## Acta1 protein (dpp4) in Danio rerio

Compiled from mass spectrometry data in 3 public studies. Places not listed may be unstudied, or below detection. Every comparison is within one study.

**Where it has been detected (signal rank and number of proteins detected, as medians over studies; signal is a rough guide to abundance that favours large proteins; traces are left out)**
- gut: #230 of 480 (1 study)
- larva: #2500 of 6000 (1 study)
- atrium: #2900 of 5300 (1 study)